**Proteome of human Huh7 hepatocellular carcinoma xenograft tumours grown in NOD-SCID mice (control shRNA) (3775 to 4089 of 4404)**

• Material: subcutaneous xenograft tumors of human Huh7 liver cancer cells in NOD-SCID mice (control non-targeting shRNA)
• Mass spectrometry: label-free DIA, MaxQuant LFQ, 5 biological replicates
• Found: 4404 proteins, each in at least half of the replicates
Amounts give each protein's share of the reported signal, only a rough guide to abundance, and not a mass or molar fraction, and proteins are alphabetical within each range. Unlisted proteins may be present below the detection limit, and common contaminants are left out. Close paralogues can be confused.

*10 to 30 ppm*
• AAK1
• AASS
• ACBD6
• ACP2
• ACSS1
• ACSS2
• ACTR6
• ADD2
• ADGRE5
• AFG2A
• AGAP3
• AGR2
• AKT3
• ALAD
• ALKBH4
• ANAPC4
• ANAPC5
• ANKHD1
• ANKRD28
• ANKRD54
• ARMCX3
• ASCC2
• ATAD2
• ATP6AP2
• BAG5
• BCOR
• BCR
• BLOC1S1
• BPHL
• BRAP
• BTAF1
• C2CD5
• CARNMT1
• CASP2
• CBX8
• CC2D1B
• CCDC93
• CCZ1/CCZ1B
• CDKN2C
• CERT1
• CGN
• CHDH
• CHEK1
• CHEK2
• CHM
• CHMP7
• CIZ1
• CLCN3
• CLIP1
• CNOT7
• COG3
• COL4A2
• COMMD6
• COMMD7
• COQ6
• CPS1
• CRCP
• CRIPT
• CSPG4
• CSTF2T
• CTNNAL1
• CUEDC2
• CUL4A
• CUL7
• CYFIP2
• DDHD2
• DDX31
• DDX55
• DDX59
• DENND10
• DHODH
• DLGAP5
• DMD
• DTNA
• EFL1
• EHMT1
• ELMO2
• ENPP4
• ERAL1
• ERC1
• ERCC2
• EYA3
• EZH2
• F8A1
• FADS1
• FADS2
• FAM114A1
• FAM169A
• FAM210B
• FAR1
• FBLN2
• FCHO2
• FECH
• FHIT
• FNBP4
• FOCAD
• FPGT
• FRG1
• FSD1
• GAN
• GDPD1
• GFM2
• GIT2
• GLDC
• GLT8D1
• GNPAT
• GOLGA7
• GOPC
• GRK2
• GSTCD
• GTF2B
• GTF2H1
• HARS2
• HAUS3
• HEATR6
• HEMK2
• HIF1AN
• HMCES
• HSPA13
• IFIT5
• IFT20
• INCENP
• INSR
• INTS13
• INTS4
• IRAK1
• IREB2
• IRF2BPL
• ITGA5
• ITGAV
• KCTD5
• KDM2A
• KDM5C
• KEAP1
• KIAA0319L
• KIAA2013
• KIFC1
• KIN
• L1RE1
• LAMA5
• LMF2
• LMO7
• LRCH2
• LRRFIP2
• LRSAM1
• MAP3K7
• MAP7D1
• MAP7D3
• MAPT
• MCL1
• MDP1
• MED17
• MED23
• MOCS2
• MON2
• MOXD1
• MPRIP
• MRPL14
• MRPL33
• MRS2
• MSRB2
• MTMR1
• MYADM
• NAA30
• NABP2
• NBN
• NCAPD3
• NDE1
• NDUFAF7
• NEFL
• NEFM
• NEMF
• NES
• NFKB2
• NME7
• NOPCHAP1
• NRP1
• NSA2
• NSD3
• NSL1
• NSMCE3
• OBSL1
• OGFOD3
• ORC4
• PAGR1
• PALM2AKAP2
• PARS2
• PCYOX1L
• PDLIM4
• PDPK1
• PEX5
• PHACTR4
• PHF14
• PI4KA
• PIK3R4
• PIP5K1A
• PLXNB2
• PNKP
• POLE
• POLR1B
• POLR1F
• POMP
• PPFIA1
• PPFIBP1
• PPP4R1
• PRKAR2B
• PROCR
• PRORP
• PRRC2B
• PRUNE1
• PTK2
• PXDN
• PXK
• QRSL1
• QSER1
• RAD51C
• RAI14
• RBM5
• RDH14
• RELCH
• REXO4
• RFX1
• RINT1
• RIOK2
• RIPK1
• RNF126
• ROBO1
• RPAP1
• RPUSD2
• RRM2B
• RRP36
• RYBP
• SAMD1
• SAMD4B
• SENP3
• SEPTIN3
• SEPTIN5
• SERINC1
• SETD1A
• SETD2
• SETMAR
• SH3GLB2
• SHPK
• SHTN1
• SKA3
• SKIC3
• SLC25A32
• SLC27A4
• SLC35B2
• SLC9A6
• SLMAP
• SMC6
• SPATS2L
• SPON1
• SPTLC2
• SQLE
• SQOR
• STAT5B/STAT5A
• STRIP1
• STX10
• STX17
• SURF2
• SUZ12
• TAF9B
• TATDN3
• TBC1D22A
• TDP2
• TDRKH
• TERF2
• TFAP4
• TFB2M
• THBS1
• THNSL1
• TIMM17A
• TLK2
• TMEM179B
• TMEM192
• TMEM209
• TMF1
• TNFAIP8
• TNIK
• TRAFD1
• TRAPPC11
• TRAPPC4
• TRIM24
• TRIM26
• TRIP4
• TSPYL1
• TTC27
• TTC33
• TXNDC9
• UBAC2
• UBE3A
• UGT8
• ULK3
• UPF2
• USP13
• USP19
• VIL1
• VPS18
• VPS33A
• VPS37B
• WASHC5
• WBP4
• WDR70
• WRAP53
• XPO6
• XYLB
• YTHDC2
• ZC3H7B
• ZFAND1
• ZMYM4
• ZMYND8
• ZNF280C
• ZNHIT2